== Progranulin (GRN) in Homo sapiens (entries 1 to 296 of 889) ==

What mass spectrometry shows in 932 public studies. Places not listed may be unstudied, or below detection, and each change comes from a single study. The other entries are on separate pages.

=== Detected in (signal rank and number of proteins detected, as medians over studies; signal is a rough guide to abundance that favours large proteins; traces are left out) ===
induced hepatocytes [#160 of 5900 (1 study)]
urine [#98 of 810 (12 studies, middle half 70 to 340)]
testicular peritubular cells [#200 of 2600 (2 studies, 180 to 220)]
sweat [#150 of 920 (2 studies)]
dermal interstitial fluid [#180 of 1300 (1 study)]
ML-2 cells [#400 of 5800 (1 study)]
blood outgrowth endothelial cells [#480 of 8300 (1 study)]
Hep3B2.1-7 cells [#440 of 6600 (1 study)]
lung endothelial cells [#500 of 8500 (1 study)]
kidney endothelial cells [#510 of 8500 (1 study)]
gingival crevicular fluid [#160 of 880 (1 study)]
hESC-derived organoids [#480 of 7200 (1 study)]
blood neutrophils [#340 of 3500 (10 studies, middle half 220 to 450)]
iris [#310 of 2800 (1 study)]
chorionic villus [#160 of 680 (1 study)]
tear fluid and conjunctival cells [#200 of 1100 (1 study)]
liver endothelial cells [#560 of 8400 (1 study)]
cultured adipocytes [#480 of 6000 (1 study)]
vertebra bone marrow [#470 of 5400 (1 study)]
feces [#160 of 610 (1 study)]
saliva (microbial community with Homo sapiens) [#230 of 1200 (2 studies, 190 to 260)]
endometrium [#410 of 4000 (1 study)]
retinal pigment epithelium [#560 of 7100 (1 study)]
alveolar type 2 epithelial cells [#340 of 2600 (1 study)]
endothelial colony forming cells [#610 of 8300 (1 study)]
saliva [#190 of 790 (9 studies, middle half 150 to 370)]
sputum [#250 of 1400 (4 studies, 170 to 840)]
pelvis bone marrow [#500 of 5500 (1 study)]
bile duct [#200 of 880 (1 study)]
skull bone marrow [#450 of 4300 (1 study)]
adipose tissue mast cells [#370 of 3000 (1 study)]
colon cancer cells [#540 of 6100 (1 study)]
monocyte-derived macrophages [#490 of 5000 (8 studies, middle half 340 to 720)]
Mono-Mac-6 cells [#540 of 6000 (1 study)]
microglia [#590 of 7200 (1 study)]
SIG-M5 cells [#530 of 5800 (1 study)]
SNU-423 cells [#570 of 6600 (1 study)]
leukocytes [#210 of 880 (1 study)]
internal thoracic artery endothelial cells [#410 of 3000 (1 study)]
tear fluid [#390 of 2700 (6 studies, 190 to 1300)]
skin mast cells [#420 of 2900 (1 study)]
cytotrophoblast progenitor cells [#420 of 2900 (1 study)]
myotubes [#400 of 2500 (1 study)]
cardiac endothelial cells [#740 of 8400 (1 study)]
bronchial epithelial cells [#600 of 5500 (1 study)]
pelvis [#620 of 5400 (1 study)]
hair shaft [#180 of 440 (1 study)]
dental plaque (microbial community with Homo sapiens) [#420 of 2500 (1 study)]
bronchoalveolar lavage fluid [#390 of 2000 (3 studies, 150 to 1500)]
AGS cells [#640 of 5300 (3 studies, 620 to 4200)]
ascending colon [#420 of 2300 (1 study)]
Tig120 fibroblasts [#530 of 3500 (1 study)]
brain endothelial cells [#840 of 8500 (1 study)]
EOL-1 cells [#720 of 5900 (1 study)]
amniotic fluid cells [#410 of 1800 (3 studies, 400 to 880)]
valve interstitial cells [#860 of 7600 (1 study)]
TEX cells [#810 of 6800 (1 study)]
lymph node perfusate [#380 of 1500 (1 study)]
NB4 cells [#710 of 4900 (2 studies, 400 to 1000)]
MCF7 and T47D cells [#880 of 7400 (1 study)]
uterine fluid [#500 of 2400 (1 study)]
N/TERT-1 keratinocytes [#860 of 6900 (1 study)]
LX-2 cells [#890 of 7300 (2 studies, 850 to 930)]
synovial fibroblasts [#670 of 4100 (2 studies, 510 to 830)]
lung microvascular endothelial cells [#710 of 4600 (1 study)]
OCI-AML3 cells [#690 of 4300 (3 studies, 500 to 2100)]
iPSC-derived retinal pigment epithelium [#960 of 7600 (1 study)]
SW48 cells [#640 of 3400 (1 study)]
skin [#520 of 2200 (6 studies, 220 to 1700)]
acute myeloid leukemia cells [#740 of 4300 (1 study)]
HCA2 fibroblasts [#500 of 2000 (1 study)]
low-density neutrophils [#640 of 3200 (1 study)]
meninges [#630 of 3100 (1 study)]
EBC-1 cells [#820 of 5000 (2 studies, 350 to 1300)]
head and neck squamous cell carcinoma tumor [#1100 of 9200 (1 study)]
bronchial epithelial cells (Homo sapiens with Severe acute respiratory syndrome coronavirus 2) [#880 of 5400 (1 study)]
MM6 cells [#930 of 5900 (1 study)]
bronchial epithelial cells (Homo sapiens with Severe acute respiratory syndrome-related coronavirus) [#890 of 5400 (1 study)]
iPSC-derived astrocytes [#1000 of 6800 (3 studies, 590 to 3300)]
epithelial cells [#660 of 2900 (1 study)]
H1975 cells [#680 of 3000 (1 study)]
ME-1 cells [#950 of 5800 (1 study)]
monocyte-derived dendritic cells [#580 of 2100 (1 study)]
blood plasma [#350 of 760 (4 studies, 39 to 560)]
colon [#760 of 3500 (4 studies, 450 to 1300)]
IMR-32 cells [#720 of 3200 (1 study)]
breast milk [#280 of 460 (1 study)]
ocular surface [#520 of 1600 (1 study)]
PL-21 cells [#1000 of 5700 (1 study)]
lung [#810 of 3700 (6 studies, 350 to 1800)]
cervix [#280 of 460 (1 study)]
SKM-1 cells [#1000 of 6000 (1 study)]
articular chondrocytes [#840 of 4000 (2 studies, 130 to 1600)]
differentiated SH-SY5Y cells [#500 of 1300 (1 study)]
aortic valve [#840 of 3800 (1 study)]
lentoid bodies [#1300 of 8700 (1 study)]
EA.hy926 cells [#1200 of 7900 (2 studies, 1100 to 1400)]
proximal tubular epithelial cells [#1100 of 6400 (1 study)]
proximal colon [#550 of 1600 (1 study)]
A549-ACE2 cells (Homo sapiens with Severe acute respiratory syndrome-related coronavirus) [#1100 of 5700 (1 study)]
A549 cells (Homo sapiens with Severe acute respiratory syndrome coronavirus 2) [#1100 of 5500 (2 studies, 880 to 1200)]
THP-1 cells (Homo sapiens with Semliki Forest virus) [#1000 of 4900 (1 study)]
CuFi-5 cells [#860 of 3700 (1 study)]
skeletal muscle myotubes [#840 of 3400 (2 studies, 720 to 960)]
menstrual blood-derived mesenchymal stem cells [#510 of 1300 (1 study)]
A549-ACE2 cells (Homo sapiens with Severe acute respiratory syndrome coronavirus 2) [#1100 of 5700 (1 study)]
fibroblasts (Homo sapiens with Human betaherpesvirus 5) [#1200 of 6900 (1 study)]
endothelial cells [#950 of 4300 (1 study)]
MRC-5 cells [#870 of 3600 (2 studies, 390 to 1300)]
low-grade serous ovarian carcinoma cell lines [#1100 of 5500 (1 study)]
distal colon [#580 of 1600 (1 study)]
AsPC-1 cells [#1000 of 4600 (2 studies, 700 to 1300)]
SCC-25 cells [#850 of 3300 (1 study)]
intestinal organoid monolayers (Homo sapiens with microbial community) [#1200 of 6300 (1 study)]
A549-ACE2 cells [#1100 of 5700 (1 study)]
bone marrow mesenchymal stromal cells [#1100 of 5800 (1 study)]
ReN-derived astrocytes [#740 of 2300 (1 study)]
aqueous humor [#430 of 780 (3 studies, 300 to 490)]
intestinal organoids [#530 of 1200 (2 studies, 41 to 1000)]
foreskin fibroblasts [#850 of 3000 (3 studies, 800 to 1200)]
iPSC-derived macrophages [#1000 of 4500 (4 studies, 150 to 2400)]
HPDE cells [#780 of 2500 (1 study)]
HFF-1 cells (Homo sapiens with Monkeypox virus) [#860 of 3000 (1 study)]
organotypic epidermis [#1300 of 6700 (1 study)]
luminal progenitor cells [#1200 of 5800 (1 study)]
Panc 10.05 cells [#1200 of 5500 (1 study)]
pancreatic stellate cells [#510 of 1000 (1 study)]
hepatic stellate cells [#1300 of 6400 (1 study)]
nucleus pulposus [#460 of 830 (1 study)]
OCI-AML2 cells [#1200 of 5200 (2 studies, 800 to 1500)]
NP/inner annulus fibrosus [#510 of 990 (1 study)]
ECRF24 cells [#940 of 3300 (1 study)]
bone marrow plasma cells [#1200 of 4900 (2 studies, 430 to 1900)]
vertebra [#1300 of 5700 (1 study)]
U-87 MG cells [#1300 of 5700 (2 studies, 600 to 1900)]
HL-60 cells [#1200 of 4800 (2 studies, 860 to 1500)]
ACHN cells [#980 of 3400 (1 study)]
THP-1 macrophages [#1200 of 4800 (8 studies, middle half 550 to 1500)]
mesangial cells [#1400 of 6800 (1 study)]
esophagus [#1300 of 5800 (3 studies, 490 to 2800)]
skull [#1100 of 4200 (2 studies, 440 to 1800)]
fibroblasts (Homo sapiens with Murine respirovirus) [#1500 of 7300 (1 study)]
kidney tubular epithelial cells [#1700 of 9200 (1 study)]
SK-OV-3 cells [#940 of 2900 (3 studies, 210 to 1900)]
Caki-2 cells [#800 of 2100 (2 studies, 440 to 1200)]
placenta [#880 of 2500 (1 study)]
tumor interstitial fluid [#830 of 2200 (1 study)]
U937 cells [#1300 of 5400 (6 studies, 460 to 2700)]
LPS141 cells [#1400 of 6600 (1 study)]
iPSC-derived myoblasts [#1400 of 5700 (1 study)]
sonicate fluid [#770 of 1900 (2 studies, 520 to 1000)]
U251 cells [#1300 of 5400 (3 studies, 1000 to 4500)]
umbilical vein endothelial cells [#1300 of 5400 (5 studies, 440 to 3400)]
mammary gland [#560 of 950 (1 study)]
PLB-985 cells [#1400 of 5900 (1 study)]
iPSC-derived microglia [#1300 of 4800 (4 studies, 62 to 2500)]
glomerulus [#790 of 1900 (1 study)]
melanoma [#1600 of 7300 (3 studies, 220 to 3600)]
MV4-11 cells [#1500 of 6700 (5 studies, 810 to 4400)]
CD34+ hematopoietic stem/progenitor cells [#1600 of 7000 (1 study)]
terminal ileum [#730 of 1500 (1 study)]
786-O cells [#880 of 2200 (1 study)]
bone marrow leukemic blasts [#890 of 2200 (1 study)]
A-498 cells [#1400 of 5300 (2 studies, 1300 to 1500)]
cervical squamous cell carcinoma cells [#1500 of 6300 (1 study)]
iPSC-derived cardiomyocytes [#1600 of 6500 (3 studies, 1200 to 3400)]
A431 cells [#1700 of 8000 (2 studies, 1400 to 2000)]
pancreatic tumor [#1400 of 5100 (4 studies, 520 to 2600)]
myospheres [#970 of 2500 (1 study)]
2102Ep cells [#1100 of 3200 (1 study)]
SK-MEL-2 cells [#1600 of 6600 (1 study)]
THP-1 cells [#1400 of 5000 (14 studies, middle half 720 to 2200)]
renal proximal tubular epithelial cells [#1700 of 7500 (1 study)]
PL45 cells [#1000 of 2500 (1 study)]
cerebrospinal fluid [#660 of 1100 (8 studies, middle half 250 to 830)]
QH cells [#1200 of 3500 (1 study)]
epidermis [#710 of 1200 (2 studies, 290 to 1100)]
aortic endothelial cells [#1600 of 6100 (2 studies, 1100 to 2100)]
H441 cells [#1800 of 7600 (3 studies, 1400 to 4300)]
SNU-C5 cells (Homo sapiens with Escherichia coli) [#2000 of 9100 (1 study)]
synovial membrane [#1700 of 7000 (1 study)]
BJ-5ta cells [#1700 of 6400 (1 study)]
tumor-associated macrophages [#1400 of 4700 (2 studies, 1200 to 1600)]
Caki-1 cells [#1200 of 3400 (1 study)]
Panc-1 cells [#1600 of 5900 (5 studies, 960 to 5500)]
H460 cells [#1700 of 6500 (1 study)]
HT-29 cells [#1900 of 8000 (4 studies, 650 to 4700)]
peripheral blood AML blasts [#1600 of 5500 (1 study)]
skin organoid epidermis [#1800 of 7100 (1 study)]
SD-1 cells [#1600 of 5700 (1 study)]
epidermal keratinocytes [#990 of 2100 (2 studies, 510 to 1500)]
MRC-5 cells (Homo sapiens with Simian adenovirus Y25 with Severe acute respiratory syndrome coronavirus 2) [#1700 of 5900 (1 study)]
MD55A3 cells [#1900 of 7700 (1 study)]
BT40 cells [#1500 of 4600 (1 study)]
HSMM-C3 cells [#1400 of 4100 (1 study)]
3D intestinal model [#710 of 1100 (1 study)]
ARPE-19 cells [#1800 of 6600 (2 studies, 1100 to 2400)]
HPAC cells [#1400 of 4300 (2 studies, 1300 to 1600)]
RMG-1 cells [#1100 of 2500 (1 study)]
SNU-C5 cells [#2000 of 8000 (1 study)]
Calu-3 cells [#1900 of 7400 (2 studies, 1600 to 2200)]
adipocytes [#1200 of 3000 (1 study)]
PANC-1 and stellate cell co-culture [#1000 of 2200 (1 study)]
peripheral blood leukemia cells [#1700 of 5600 (3 studies, 1700 to 3100)]
neural stem cell spheroids [#1200 of 2600 (1 study)]
coronary artery endothelial cells [#1400 of 3900 (4 studies, 290 to 2600)]
HFFF-TERT fibroblasts (Homo sapiens with human cytomegalovirus) [#1900 of 7300 (1 study)]
brain microvascular endothelial cells [#1600 of 4900 (5 studies, 1000 to 4300)]
Kasumi-1 cells [#1600 of 5000 (2 studies, 1100 to 2100)]
H226 cells [#1300 of 3100 (1 study)]
neutrophils [#1300 of 3000 (4 studies, 230 to 3400)]
gastric cancer cell lines [#2000 of 7500 (1 study)]
HPAF-II cells [#1400 of 3800 (2 studies, 1000 to 1800)]
semen [#810 of 1300 (2 studies, 410 to 1200)]
renal proximal tubular epithelial cells (Homo sapiens with BK polyomavirus) [#2000 of 7500 (1 study)]
MOLM-13 cells [#1600 of 4800 (4 studies, 660 to 4800)]
A549-hACE2 cells [#1900 of 6700 (1 study)]
keratinocytes [#1500 of 4200 (5 studies, 1100 to 3000)]
liver metastasis [#2000 of 7000 (1 study)]
K029A cells [#1900 of 6600 (1 study)]
OCI-AML5 cells [#1800 of 5900 (1 study)]
CFPAC-1 cells [#1100 of 2200 (2 studies, 770 to 1400)]
pancreatic cancer cell lines [#1400 of 3500 (1 study)]
HFF-1 cells [#1800 of 6000 (2 studies, 880 to 2800)]
ovarian tumor [#2000 of 7300 (3 studies, 1700 to 3900)]
NCI-H23 cells [#1900 of 6100 (2 studies, 1300 to 2400)]
PC-3 cells [#2000 of 6600 (8 studies, middle half 1600 to 2500)]
dental pulp stem cells [#1600 of 4400 (1 study)]
Capan-2 cells [#1200 of 2400 (3 studies, 1000 to 1600)]
SKOV3-IP1 cells [#1900 of 6300 (1 study)]
high-grade glioma [#1700 of 4600 (1 study)]
COR-L24 cells [#2300 of 8500 (1 study)]
HPNE cells [#1700 of 4900 (1 study)]
1BR3-hTERT cells [#2100 of 7400 (1 study)]
intestine [#1100 of 2200 (1 study)]
myoblasts [#1400 of 3400 (1 study)]
thyroid [#1100 of 2100 (2 studies, 1000 to 1200)]
granulosa cells [#1600 of 4200 (2 studies, 770 to 2500)]
Hs 766T cells [#1200 of 2400 (2 studies, 1000 to 1400)]
RH36 cells [#1600 of 4300 (1 study)]
pericytes (Homo sapiens with Severe acute respiratory syndrome coronavirus 2) [#2000 of 6500 (1 study)]
HK-2 cells [#1700 of 4600 (2 studies, 940 to 2500)]
OCI-Ly1 cells [#2300 of 7900 (1 study)]
LS180 cells [#2600 of 11000 (1 study)]
nasal secretions [#950 of 1400 (1 study)]
anus [#1300 of 2600 (1 study)]
limbal epithelial stem cells [#1600 of 4100 (1 study)]
pancreatic tumor epithelium [#1400 of 3200 (1 study)]
SUIT-2 cells [#1300 of 2500 (1 study)]
NCI-H1650 cells [#1500 of 3300 (1 study)]
SK-N-SH cells (Homo sapiens with Severe acute respiratory syndrome coronavirus 2) [#1800 of 4600 (1 study)]
kidney tubules [#1800 of 5000 (1 study)]
macrophages [#1600 of 3600 (2 studies, 1500 to 1600)]
HFFF2 cells [#2100 of 6700 (1 study)]
oral squamous cell carcinoma tissue [#1100 of 1700 (1 study)]
outer annulus fibrosus [#1000 of 1500 (1 study)]
HUVEC [#2300 of 7500 (4 studies, 1000 to 4700)]
dermal fibroblasts [#2000 of 5700 (8 studies, middle half 1300 to 2800)]
fibroblasts [#2200 of 7000 (4 studies, 1400 to 2800)]
pancreatic duct-like organoids [#1900 of 5200 (2 studies, 840 to 2900)]
A549-hACE2 cells (Homo sapiens with Severe acute respiratory syndrome coronavirus 2) [#2200 of 6700 (1 study)]
HUVEC-CS cells [#2000 of 5900 (1 study)]
colon mucosa [#1500 of 3300 (3 studies, 1300 to 2500)]
HFFF2 cells (Homo sapiens with Human betaherpesvirus 5) [#2200 of 6800 (1 study)]
urothelial cells (Homo sapiens with BK polyomavirus) [#2300 of 7500 (1 study)]
RPTEC/TERT1 cells [#1500 of 3300 (2 studies, 800 to 2300)]
OE33 cells [#2000 of 5500 (1 study)]
RS4;11 cells [#2100 of 5800 (1 study)]
B-ALL cells [#1200 of 1800 (1 study)]
Hs 578T cells [#2100 of 5800 (1 study)]
Burkitt lymphoma tumor [#1900 of 4900 (1 study)]
H4 cells [#2000 of 5100 (1 study)]
JJN-3 cells [#2500 of 8400 (1 study)]
pericytes (Homo sapiens with Human immunodeficiency virus 1 with Severe acute respiratory syndrome coronavirus 2) [#2200 of 6500 (1 study)]
MDA-MB-231 cells [#1900 of 4800 (26 studies, middle half 1400 to 2800)]
astrocytes [#1800 of 4000 (2 studies, 940 to 2600)]
NLF cells [#1700 of 3600 (1 study)]
SK-MEL-147 cells [#2500 of 8000 (1 study)]
liver sinusoidal endothelial cells [#2300 of 6800 (1 study)]
HT-1080 cells [#2500 of 8200 (3 studies, 2100 to 3800)]
KYSE-270 cells [#2600 of 8300 (1 study)]
SK-MEL-28 cells [#2400 of 7000 (2 studies, 2000 to 2700)]
NCI-H1975 cells [#2500 of 7900 (1 study)]
HFFF-TERT fibroblasts (Homo sapiens with Human betaherpesvirus 5) [#2400 of 7000 (2 studies, 2000 to 2800)]
3D bone model [#1600 of 3300 (1 study)]
myoblasts (Homo sapiens with Zika virus) [#1600 of 3300 (1 study)]
seminal vesicle [#1200 of 1800 (1 study)]
HEK293 cells [#2300 of 6800 (21 studies, middle half 1400 to 3800)]
MDA-MB-468 cells [#3000 of 11000 (1 study)]
Flp-In 293 cells [#2500 of 7700 (1 study)]
SH-SY5Y cells [#2600 of 8400 (7 studies, 2000 to 6500)]
MCF-7 cells [#2000 of 4600 (23 studies, middle half 1500 to 2500)]
Caco-2 cells (Homo sapiens with Severe acute respiratory syndrome coronavirus 2) [#2500 of 7400 (1 study)]
urothelial cells [#2500 of 7500 (1 study)]
293T cells [#2100 of 5400 (2 studies, 1200 to 3000)]
SK-N-SH cells [#1700 of 3300 (1 study)]